Signal recognition particle receptor subunit beta (SRP102) in Saccharomyces cerevisiae

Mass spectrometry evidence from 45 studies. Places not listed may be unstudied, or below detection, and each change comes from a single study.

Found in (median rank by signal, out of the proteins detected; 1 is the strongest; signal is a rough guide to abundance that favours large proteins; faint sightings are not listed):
cultured cells	no. 1900 of 3800 (39 studies, middle half 1500 to 2200)

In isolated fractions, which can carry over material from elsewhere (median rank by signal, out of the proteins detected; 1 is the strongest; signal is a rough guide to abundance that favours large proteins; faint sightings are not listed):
cultured cells, ER membranes, Rtn1 immunoisolation	no. 200 of 1600 (1 study)
cultured cells, ER membranes, Elo3 immunoisolation	no. 270 of 2100 (1 study)
cultured cells, vacuolar membrane	no. 330 of 2600 (1 study)
cultured cells, vacuoles	no. 510 of 2000 (1 study)
cultured cells, carbonate-washed membranes	no. 730 of 2900 (1 study)
cultured cells, mitochondria	no. 850 of 3500 (2 studies, 850 to 860)
cultured cells, 6,000 g pellet	no. 930 of 4000 (1 study)

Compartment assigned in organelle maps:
endoplasmic reticulum	yeast cells

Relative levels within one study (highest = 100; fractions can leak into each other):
fractions of cultured cells: ER membranes, Rtn1 immunoisolation 100, carbonate-washed membranes 18, crude membranes 7, whole 3
fractions of cultured cells: 6,000 g pellet 100, 3,000 g pellet 81, 1,000 g pellet 73, 12,000 g pellet 43, down to 24,000 g pellet 13

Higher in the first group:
nitrogen limitation (C/N 30) vs carbon limitation, in Saccharomyces cerevisiae chemostat cultures at dilution rate 0.2 per hour: 1.8× (n=2)
nitrogen limitation (C/N 50) vs carbon limitation, in Saccharomyces cerevisiae chemostat cultures at dilution rate 0.2 per hour: 2.4× (n=2)
nitrogen limitation (C/N 115) vs carbon limitation, in Saccharomyces cerevisiae chemostat cultures at dilution rate 0.2 per hour: 2.4× (n=2)

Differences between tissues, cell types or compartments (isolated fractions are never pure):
Elo3-isolated ER membranes vs whole cell lysate, in Saccharomyces cerevisiae cells expressing Elo3 bait grown in SCD complete medium: 44× higher (n=3)
Rtn1-isolated ER membranes vs whole cell lysate, in Saccharomyces cerevisiae cells expressing Rtn1 bait grown in SCD complete medium: 42× higher (n=3)